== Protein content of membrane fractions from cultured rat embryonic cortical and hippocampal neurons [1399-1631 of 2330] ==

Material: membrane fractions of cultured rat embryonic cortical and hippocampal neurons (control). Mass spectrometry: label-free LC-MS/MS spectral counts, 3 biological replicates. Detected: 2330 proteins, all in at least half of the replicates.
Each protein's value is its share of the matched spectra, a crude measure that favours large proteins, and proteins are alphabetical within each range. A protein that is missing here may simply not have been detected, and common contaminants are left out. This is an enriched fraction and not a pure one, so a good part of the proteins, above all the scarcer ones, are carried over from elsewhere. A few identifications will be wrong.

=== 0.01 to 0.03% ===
  Acadl – Long-chain specific acyl-CoA dehydrogenase, mitochondrial [P15650] [usual location: mitochondrion]
  Acbd6 – Acyl-CoA-binding domain-containing protein 6 [Q5RJK8] [usual location: cytoplasm and nucleus]
  Acox1 – Peroxisomal acyl-coenzyme A oxidase 1 [P07872] [usual location: peroxisome]
  Acyp2 – Acylphosphatase-2 [P35745]
  ADCY5 – Adenylate cyclase type 5 [O95622] [usual location: cell membrane and cell projection]
  Add3 – Gamma-adducin [Q62847] [usual location: cytoplasm and cytoskeleton]
  Adprh – ADP-ribosylhydrolase ARH1 [Q02589]
  Aip – AH receptor-interacting protein [Q5FWY5] [usual location: cytoplasm]
  Akr7a2 – Aflatoxin B1 aldehyde reductase member 2 [Q8CG45] [usual location: mitochondrion and Golgi]
  Akt3 – RAC-gamma serine/threonine-protein kinase [Q63484] [usual location: nucleus and cytoplasm]
  Alg10b – Dol-P-Glc:Glc(2)Man(9)GlcNAc(2)-PP-Dol alpha-1,2-glucosyltransferase [O88788] [usual location: endoplasmic reticulum]
  Araf – Serine/threonine-protein kinase A-Raf [P14056]
  ARF6 – ADP-ribosylation factor 6 [P62330] [usual location: cytoplasm and cytosol]
  Arg2 – Arginase-2, mitochondrial [O08701] [usual location: mitochondrion]
  ARHGEF9 – Rho guanine nucleotide exchange factor 9 [O43307] [usual location: cytoplasm and postsynaptic density]
  Arl6ip5 – PRA1 family protein 3 [Q9ES40] [usual location: endoplasmic reticulum and cell membrane]
  Armcx3 – Armadillo repeat-containing X-linked protein 3 [Q5XID7] [usual location: mitochondrion and cytoplasm]
  ARPC5 – Actin-related protein 2/3 complex subunit 5 [O15511] [usual location: cytoplasm and cytoskeleton]
  Atp5me – ATP synthase F(0) complex subunit e, mitochondrial [P29419] [usual location: mitochondrion]
  Banf1 – Barrier-to-autointegration factor [Q9R1T1] [usual location: nucleus and chromosome]
  Bax – Apoptosis regulator BAX [Q07813] [usual location: mitochondrion and cytoplasm]
  Bckdhb – 2-oxoisovalerate dehydrogenase subunit beta, mitochondrial [P35738] [usual location: mitochondrion]
  Brinp2 – BMP/retinoic acid-inducible neural-specific protein 2 [Q6DFY8] [usual location: secreted]
  Calu – Calumenin [O35783] [usual location: endoplasmic reticulum and Golgi]
  Camsap1 – Calmodulin-regulated spectrin-associated protein 1 [D3Z8E6] [usual location: cytoplasm and cytoskeleton]
  Ccdc93 – Coiled-coil domain-containing protein 93 [Q5BJT7] [usual location: early endosome]
  Cd81 – CD81 antigen [P35762] [usual location: cell membrane and basolateral cell membrane]
  Cdc42bpa – Serine/threonine-protein kinase MRCK alpha [O54874] [usual location: cytoplasm and cell projection]
  Chkb – Choline/ethanolamine kinase [O54783]
  Chordc1 – Cysteine and histidine-rich domain-containing protein 1 [D4A4T9]
  Cirbp – Cold-inducible RNA-binding protein [P60824] [usual location: nucleus and nucleoplasm]
  Clcn7 – H(+)/Cl(-) exchange transporter 7 [O70496] [usual location: lysosome]
  Clstn1 – Calsyntenin-1 [Q6Q0N0] [usual location: postsynaptic cell membrane and endoplasmic reticulum]
  Clstn3 – Calsyntenin-3 [Q8R553] [usual location: postsynaptic cell membrane and endoplasmic reticulum]
  Clu – Clusterin [P05371] [usual location: secreted and nucleus]
  Clvs2 – Clavesin-2 [A6JUQ6] [usual location: Golgi and early endosome membrane]
  Cnn3 – Calponin-3 [P37397]
  Cntn2 – Contactin-2 [P22063] [usual location: cell membrane]
  Commd3 – COMM domain-containing protein 3 [Q6P9U3] [usual location: cytoplasm and nucleus]
  Copg2 – Coatomer subunit gamma-2 [D4ABY2] [usual location: cytoplasm and cytosol]
  Cops8 – COP9 signalosome complex subunit 8 [Q6P4Z9] [usual location: cytoplasm and nucleus]
  Coq6 – Ubiquinone biosynthesis monooxygenase COQ6, mitochondrial [Q68FU7] [usual location: mitochondrion and Golgi]
  Coq7 – NADPH-dependent 3-demethoxyubiquinone 3-hydroxylase, mitochondrial [P97478] [usual location: mitochondrion]
  Coq8b – Atypical kinase COQ8B, mitochondrial [Q6AY19] [usual location: mitochondrion and cytoplasm]
  Coq9 – Ubiquinone biosynthesis protein COQ9, mitochondrial [Q68FT1] [usual location: mitochondrion]
  Cplx2 – Complexin-2 [P84086] [usual location: cytoplasm and cytosol]
  Cr1l – Complement component receptor 1-like protein [Q63135] [usual location: membrane]
  Crip2 – Cysteine-rich protein 2 [P36201]
  CSNK1D – Casein kinase I isoform delta [P48730] [usual location: cytoplasm and nucleus]
  Cttn – Src substrate cortactin [Q66HL2] [usual location: cytoplasm and cytoskeleton]
  Cyb5a – Cytochrome b5 [P00173] [usual location: endoplasmic reticulum and microsome membrane]
  Dab2ip – Disabled homolog 2-interacting protein [Q6P730] [usual location: cytoplasm and cell membrane]
  DCC – Netrin receptor DCC [P43146] [usual location: membrane]
  Dcun1d3 – DCN1-like protein 3 [Q4V8B2] [usual location: cell membrane and cytoplasm]
  Ddx21 – Nucleolar RNA helicase 2 [Q3B8Q1] [usual location: nucleus and nucleolus]
  Dkc1 – H/ACA ribonucleoprotein complex subunit DKC1 [P40615] [usual location: nucleus and nucleolus]
  Dnajc3 – DnaJ homolog subfamily C member 3 [Q9R0T3] [usual location: endoplasmic reticulum]
  Dnph1 – 5-hydroxymethyl-dUMP N-hydrolase [O35820] [usual location: cytoplasm and nucleus]
  Dynlrb1 – Dynein light chain roadblock-type 1 [P62627] [usual location: cytoplasm and cytoskeleton]
  Dynlt1 – Dynein light chain Tctex-type 1 [Q9Z336] [usual location: Golgi and cytoplasm]
  Ei24 – Etoposide-induced protein 2.4 homolog [Q4KM77] [usual location: nucleus and cytoplasm]
  Eif2b1 – Translation initiation factor eIF2B subunit alpha [Q64270] [usual location: cytoplasm and cytosol]
  Eif2b3 – Translation initiation factor eIF2B subunit gamma [P70541] [usual location: cytoplasm and cytosol]
  Eif2b4 – Translation initiation factor eIF2B subunit delta [Q63186] [usual location: cytoplasm and cytosol]
  Eif3h – Eukaryotic translation initiation factor 3 subunit H [Q6P9U8] [usual location: cytoplasm]
  Eif5b – Eukaryotic translation initiation factor 5B [B2GUV7] [usual location: cytoplasm]
  Eipr1 – EARP and GARP complex-interacting protein 1 [Q5PPK9] [usual location: Golgi]
  Emc3 – ER membrane protein complex subunit 3 [Q5U2V8] [usual location: endoplasmic reticulum]
  Emd – Emerin [Q63190] [usual location: nucleus]
  Fam210a – Protein FAM210A [Q5XIJ4] [usual location: membrane and mitochondrion]
  Fam234b – Protein FAM234B [D3ZWJ9] [usual location: membrane and Golgi]
  Fam3c – Protein FAM3C [Q810F4] [usual location: secreted and cytoplasmic vesicle]
  Fam98a – Protein FAM98A [Q5FWT1]
  Far1 – Fatty acyl-CoA reductase 1 [Q66H50] [usual location: peroxisome]
  Fgf12 – Fibroblast growth factor 12 [P61150] [usual location: nucleus]
  FTH1 – Ferritin heavy chain [P02794] [usual location: cytoplasm and lysosome]
  Fxyd6 – FXYD domain-containing ion transport regulator 6 [Q91XV6] [usual location: cell membrane]
  Gabra2 – Gamma-aminobutyric acid receptor subunit alpha-2 [P23576] [usual location: postsynaptic cell membrane and cell membrane]
  GABRB2 – Gamma-aminobutyric acid receptor subunit beta-2 [P47870] [usual location: postsynaptic cell membrane and cell membrane]
  Glul – Glutamine synthetase [P09606] [usual location: cytoplasm and cytosol]
  Gmppa – Mannose-1-phosphate guanylyltransferase regulatory subunit alpha [Q5XIC1] [usual location: cytoplasm]
  Gng7 – Guanine nucleotide-binding protein G(I)/G(S)/G(O) subunit gamma-7 [P43425] [usual location: cell membrane]
  Gosr2 – Golgi SNAP receptor complex member 2 [O35165] [usual location: Golgi and endoplasmic reticulum]
  Gpx4 – Phospholipid hydroperoxide glutathione peroxidase GPX4 [O70325] [usual location: mitochondrion and cytoplasm]
  Grk6 – G protein-coupled receptor kinase 6 [P97711] [usual location: membrane]
  Hadh – Hydroxyacyl-coenzyme A dehydrogenase, mitochondrial [Q9WVK7] [usual location: mitochondrion]
  Hbs1l – HBS1-like protein [Q6AXM7] [usual location: cytoplasm]
  Hdhd2 – Haloacid dehalogenase-like hydrolase domain-containing protein 2 [Q6AYR6]
  Herc4 – Probable E3 ubiquitin-protein ligase HERC4 [Q5PQN1] [usual location: cytoplasm and cytosol]
  Hexa – Beta-hexosaminidase subunit alpha [Q641X3] [usual location: lysosome]
  Hibadh – 3-hydroxyisobutyrate dehydrogenase, mitochondrial [P29266] [usual location: mitochondrion]
  Higd1a – HIG1 domain family member 1A, mitochondrial [Q8VH49] [usual location: mitochondrion]
  Hint3 – Adenosine 5'-monophosphoramidase HINT3 [Q8K3P7] [usual location: cytoplasm and nucleus]
  Hnrnpf – Heterogeneous nuclear ribonucleoprotein F [Q794E4] [usual location: nucleus and nucleoplasm]
  Hsd17b8 – (3R)-3-hydroxyacyl-CoA dehydrogenase [Q6MGB5] [usual location: mitochondrion]
  Igsf21 – Immunoglobulin superfamily member 21 [M0RAS4] [usual location: postsynaptic cell membrane]
  Itgb1 – Integrin beta-1 [P09055] [usual location: cell membrane and cell projection]
  Itpka – Inositol-trisphosphate 3-kinase A [P17105] [usual location: cytoplasm and cytoskeleton]
  KCNQ2 – Potassium voltage-gated channel subfamily KQT member 2 [O43526] [usual location: cell membrane]
  Lamp2 – Lysosome-associated membrane glycoprotein 2 [P17046] [usual location: lysosome and endosome membrane]
  Lamtor3 – Ragulator complex protein LAMTOR3 [O88653] [usual location: late endosome membrane]
  Lhpp – Phospholysine phosphohistidine inorganic pyrophosphate phosphatase [Q5I0D5] [usual location: cytoplasm and nucleus]
  LIN7A – Protein lin-7 homolog A [O14910] [usual location: cell membrane and basolateral cell membrane]
  Lpcat1 – Lysophosphatidylcholine acyltransferase 1 [Q1HAQ0] [usual location: endoplasmic reticulum and Golgi]
  Lpl – Lipoprotein lipase [P11152] [usual location: cell membrane and secreted]
  Lrrc4b – Leucine-rich repeat-containing protein 4B [P0C192] [usual location: membrane and presynaptic cell membrane]
  Lrrc57 – Leucine-rich repeat-containing protein 57 [Q5FVI3] [usual location: membrane]
  Lxn – Latexin [Q64361] [usual location: cytoplasm]
  M6pr – Cation-dependent mannose-6-phosphate receptor [Q6AY20] [usual location: lysosome]
  Magi1 – Membrane-associated guanylate kinase, WW and PDZ domain-containing protein 1 [Q4L1J4] [usual location: cell junction and tight junction]
  Map1lc3a – Microtubule-associated protein 1 light chain 3 alpha [Q6XVN8] [usual location: endomembrane system and cytoplasmic vesicle]
  Map2k2 – Dual specificity mitogen-activated protein kinase kinase 2 [P36506] [usual location: cytoplasm and membrane]
  Mat2b – Methionine adenosyltransferase 2 subunit beta [Q5U2R0]
  Mcam – Cell surface glycoprotein MUC18 [Q9EPF2] [usual location: cell membrane and perikaryon]
  MGRN1 – E3 ubiquitin-protein ligase MGRN1 [O60291] [usual location: early endosome and cytoplasm]
  Mif – Macrophage migration inhibitory factor [P30904] [usual location: secreted and cytoplasm]
  Mlycd – Malonyl-CoA decarboxylase, mitochondrial [Q920F5] [usual location: cytoplasm and mitochondrion]
  Mrpl23 – Large ribosomal subunit protein uL23m [Q63750] [usual location: mitochondrion]
  Mrpl40 – Large ribosomal subunit protein mL40 [P83565] [usual location: mitochondrion]
  Mrpl41 – Large ribosomal subunit protein mL41 [Q5BJX1] [usual location: mitochondrion]
  Mrpl9 – Large ribosomal subunit protein bL9m [Q641X9] [usual location: mitochondrion]
  Mrps25 – Small ribosomal subunit protein mS25 [Q4QR80] [usual location: mitochondrion]
  Msmo1 – Methylsterol monooxygenase 1 [O35532] [usual location: endoplasmic reticulum]
  Mtfr1l – Mitochondrial fission regulator 1-like [Q5XII9] [usual location: mitochondrion]
  Nampt – Nicotinamide phosphoribosyltransferase [Q80Z29] [usual location: nucleus and cytoplasm]
  Nat8l – N-acetylaspartate synthetase [D3ZVU9] [usual location: cytoplasm and microsome membrane]
  Ncan – Neurocan core protein [P55067] [usual location: secreted]
  Ndufaf3 – NADH dehydrogenase [ubiquinone] 1 alpha subcomplex assembly factor 3 [O08776] [usual location: mitochondrion and nucleus]
  Ndufaf4 – NADH dehydrogenase [ubiquinone] 1 alpha subcomplex assembly factor 4 [Q9NQR8] [usual location: mitochondrion and membrane]
  Ndufaf7 – Protein arginine methyltransferase NDUFAF7, mitochondrial [Q5XI79] [usual location: mitochondrion]
  Nedd8 – Ubiquitin-like protein NEDD8 [P29595] [usual location: nucleus]
  Nefh – Neurofilament heavy polypeptide [P16884] [usual location: cytoplasm and cytoskeleton]
  Nfs1 – Cysteine desulfurase [Q99P39] [usual location: mitochondrion and cytoplasm]
  Niban2 – Protein Niban 2 [B4F7E8] [usual location: cytoplasm and cytosol]
  Nrp1 – Neuropilin-1 [P97333] [usual location: mitochondrion and cell membrane]
  Nsg2 – Neuronal vesicle trafficking-associated protein 2 [Q3KR51] [usual location: membrane and Golgi]
  Nt5c2 – Cytosolic purine 5'-nucleotidase [D3ZMY7] [usual location: cytoplasm and cytosol]
  Nup210 – Nuclear pore membrane glycoprotein 210 [P11654] [usual location: nucleus and nuclear pore complex]
  Ocrl – Inositol polyphosphate 5-phosphatase OCRL [D3ZGS3] [usual location: cytoplasmic vesicle and phagosome membrane]
  Oscp1 – Protein OSCP1 [Q4QQS3] [usual location: basal cell membrane]
  Panx1 – Pannexin-1 [P60570] [usual location: cell membrane and endoplasmic reticulum]
  Parp1 – Poly [ADP-ribose] polymerase 1 [P27008] [usual location: chromosome and nucleus]
  Pclo – Protein piccolo [Q9JKS6] [usual location: presynaptic active zone]
  Pde1b – Dual specificity calcium/calmodulin-dependent 3',5'-cyclic nucleotide phosphodiesterase 1B [Q01066] [usual location: cytoplasm and cytosol]
  Pef1 – Peflin [Q641Z8] [usual location: cytoplasm and endoplasmic reticulum]
  Pgp – Glycerol-3-phosphate phosphatase [D3ZDK7]
  Pgpep1 – Pyroglutamyl-peptidase 1 [Q76IC5] [usual location: cytoplasm]
  Pick1 – PRKCA-binding protein [Q62083] [usual location: cytoplasm and perinuclear region]
  Plppr3 – Phospholipid phosphatase-related protein type 3 [Q7TMB0] [usual location: membrane]
  Plscr3 – Phospholipid scramblase 3 [Q6QBQ4] [usual location: mitochondrion and nucleus]
  Plxna3 – Plexin-A3 [D3ZPX4] [usual location: cell membrane]
  Prdx4 – Peroxiredoxin-4 [O08807] [usual location: cytoplasm and endoplasmic reticulum]
  Pspc1 – Paraspeckle component 1 [Q4KLH4] [usual location: nucleus and nucleolus]
  Psph – Phosphoserine phosphatase [Q5M819] [usual location: cytoplasm and cytosol]
  Ptdss1 – Phosphatidylserine synthase 1 [Q5PQL5] [usual location: endoplasmic reticulum]
  Ptgs2 – Prostaglandin G/H synthase 2 [P35355] [usual location: microsome membrane and endoplasmic reticulum]
  Ptpmt1 – Phosphatidylglycerophosphatase and protein-tyrosine phosphatase 1 [P0C089] [usual location: mitochondrion]
  Ptpn5 – Tyrosine-protein phosphatase non-receptor type 5 [P35234] [usual location: cytoplasm]
  Q4G008 – Uncharacterized protein KIAA0930 homolog
  Rab31 – Ras-related protein Rab-31 [Q6GQP4] [usual location: early endosome and Golgi]
  Rab8b – Ras-related protein Rab-8B [P61028] [usual location: cell membrane and cytoplasmic vesicle]
  Retreg2 – Reticulophagy regulator 2 [Q3MHU5] [usual location: endoplasmic reticulum]
  Rmdn1 – Regulator of microtubule dynamics protein 1 [Q4G069] [usual location: cytoplasm and cytoskeleton]
  Rnf123 – E3 ubiquitin-protein ligase RNF123 [D3ZXK7] [usual location: cytoplasm]
  Rpl12 – Large ribosomal subunit protein uL11 [P23358] [usual location: cytoplasm]
  Rpl14 – Large ribosomal subunit protein eL14 [Q63507] [usual location: cytoplasm]
  RPL27 – Large ribosomal subunit protein eL27 [P61353] [usual location: cytoplasm and cytosol]
  RPL31 – Large ribosomal subunit protein eL31 [P62899] [usual location: cytoplasm]
  Rpl35 – Large ribosomal subunit protein uL29 [P17078] [usual location: cytoplasm]
  RPL36A – Large ribosomal subunit protein eL42 [P83881] [usual location: cytoplasm]
  RPL37A – Large ribosomal subunit protein eL43 [P61513] [usual location: cytoplasm]
  Rplp2 – Large ribosomal subunit protein P2 [P02401]
  Rundc3b – RUN domain-containing protein 3B [Q3B7K9]
  Scpep1 – Retinoid-inducible serine carboxypeptidase [Q920A6] [usual location: secreted]
  Sdhd – Succinate dehydrogenase [ubiquinone] cytochrome b small subunit, mitochondrial [Q6PCT8] [usual location: mitochondrion]
  Sec11a – Signal peptidase complex catalytic subunit SEC11A [P42667] [usual location: endoplasmic reticulum]
  Serinc1 – Serine incorporator 1 [Q7TNK0] [usual location: endoplasmic reticulum]
  Sfxn5 – Sideroflexin-5 [Q8CFD0] [usual location: mitochondrion]
  Sgtb – Small glutamine-rich tetratricopeptide repeat-containing protein beta [Q80W98]
  Shank3 – SH3 and multiple ankyrin repeat domains protein 3 [Q4ACU6] [usual location: cytoplasm and synapse]
  Sirt5 – NAD-dependent protein deacylase sirtuin-5, mitochondrial [Q68FX9] [usual location: mitochondrion and cytoplasm]
  Slc16a7 – Monocarboxylate transporter 2 [Q63344] [usual location: cell membrane and basolateral cell membrane]
  Slc1a3 – Excitatory amino acid transporter 1 [P24942] [usual location: cell membrane]
  Slc25a25 – Mitochondrial adenyl nucleotide antiporter SLC25A25 [A2ASZ8] [usual location: mitochondrion]
  Slc44a2 – Choline transporter-like protein 2 [B4F795] [usual location: cell membrane and mitochondrion]
  Slc6a11 – Sodium- and chloride-dependent GABA transporter 3 [P31647] [usual location: cell membrane]
  Slc6a9 – Sodium- and chloride-dependent glycine transporter 1 [P28572] [usual location: cell membrane]
  Slit1 – Slit homolog 1 protein [O88279] [usual location: secreted]
  Slit3 – Slit homolog 3 protein [O88280] [usual location: secreted]
  Slmap – Sarcolemmal membrane-associated protein [P0C219] [usual location: cell membrane and sarcolemma]
  SMC1A – Structural maintenance of chromosomes protein 1A [Q14683] [usual location: nucleus and chromosome]
  Snf8 – Vacuolar-sorting protein SNF8 [Q5RK19] [usual location: cytoplasm and endosome membrane]
  Snph – Syntaphilin [B5DF41] [usual location: membrane and synapse]
  Sord – Sorbitol dehydrogenase [P27867] [usual location: mitochondrion and cell projection]
  Sorl1 – Sortilin-related receptor [O88307] [usual location: Golgi and endosome membrane]
  Spg7 – Mitochondrial inner membrane m-AAA protease component paraplegin [Q3ULF4] [usual location: mitochondrion]
  Sqle – Squalene monooxygenase [P52020] [usual location: microsome membrane and endoplasmic reticulum]
  Srp54 – Signal recognition particle subunit SRP54 [P14576] [usual location: nucleus and cytoplasm]
  SRSF2 – Serine/arginine-rich splicing factor 2 [Q01130] [usual location: nucleus and nucleoplasm]
  Stambp – STAM-binding protein [Q8R424] [usual location: nucleus and membrane]
  Stat3 – Signal transducer and activator of transcription 3 [P52631] [usual location: cytoplasm and nucleus]
  Stau2 – Double-stranded RNA-binding protein Staufen homolog 2 [Q68SB1] [usual location: nucleus and nucleolus]
  Stk24 – Serine/threonine-protein kinase 24 [B0LT89] [usual location: cytoplasm and nucleus]
  Stx5 – Syntaxin-5 [Q08851] [usual location: endoplasmic reticulum and Golgi]
  Stx8 – Syntaxin-8 [O88983] [usual location: membrane]
  Sugt1 – Protein SGT1 homolog [B0BN85] [usual location: cytoplasm and nucleus]
  SYNGR1 – Synaptogyrin-1 [O43759] [usual location: cytoplasmic vesicle and secretory vesicle]
  Synj2bp – Synaptojanin-2-binding protein [Q9WVJ4] [usual location: mitochondrion]
  Tbca – Tubulin-specific chaperone A [Q6PEC1] [usual location: cytoplasm and cytoskeleton]
  Them6 – Protein THEM6 [Q5XIE1] [usual location: secreted]
  Thrap3 – Thyroid hormone receptor-associated protein 3 [Q5M7V8] [usual location: nucleus and nucleoplasm]
  Thtpa – Thiamine-triphosphatase [Q8CGV7] [usual location: cytoplasm]
  Timm13 – Mitochondrial import inner membrane translocase subunit Tim13 [P62075] [usual location: mitochondrion]
  Tmem120a – Transmembrane protein 120A [Q5HZE2] [usual location: cell membrane and nucleus]
  Tmem126a – Transmembrane protein 126A [Q5HZA9] [usual location: mitochondrion]
  Tmem38a – Trimeric intracellular cation channel type A [A6ZIQ8] [usual location: sarcoplasmic reticulum membrane and nucleus]
  Tor1a – Torsin-1A [Q68G38] [usual location: endoplasmic reticulum and nucleus]
  Tp53i11 – Tumor protein p53-inducible protein 11 [B3DMA0] [usual location: membrane]
  Tsfm – Elongation factor Ts, mitochondrial [Q9QYU2] [usual location: mitochondrion]
  Ttc19 – Tetratricopeptide repeat protein 19, mitochondrial [D4A6D7] [usual location: mitochondrion]
  Uba5 – Ubiquitin-like modifier-activating enzyme 5 [Q5M7A4] [usual location: cytoplasm and nucleus]
  UBE2I – SUMO-conjugating enzyme UBC9 [P63279] [usual location: nucleus and cytoplasm]
  Ube4a – Ubiquitin conjugation factor E4 A [E9Q735] [usual location: cytoplasm]
  Ubxn1 – UBX domain-containing protein 1 [Q499N6] [usual location: cytoplasm]
  UFD1 – Ubiquitin recognition factor in ER-associated degradation protein 1 [Q92890] [usual location: nucleus and cytoplasm]
  Unc5c – Netrin receptor UNC5C [O08747] [usual location: cell membrane and cell surface]
  Uqcrh – Cytochrome b-c1 complex subunit 6, mitochondrial [P99028] [usual location: mitochondrion]
  Urod – Uroporphyrinogen decarboxylase [P32362] [usual location: cytoplasm and cytosol]
  Vipas39 – Spermatogenesis-defective protein 39 homolog [Q5PQN6] [usual location: cytoplasm and cytoplasmic vesicle]
  Vmp1 – Vacuole membrane protein 1 [Q91ZQ0] [usual location: endoplasmic reticulum and cell membrane]
  Wdr44 – WD repeat-containing protein 44 [Q9R037] [usual location: cytoplasm and cytosol]
  Yars2 – Tyrosine--tRNA ligase, mitochondrial [Q5I0L3] [usual location: mitochondrion]
  Zw10 – Centromere/kinetochore protein zw10 homolog [Q4V8C2] [usual location: cytoplasm and endoplasmic reticulum]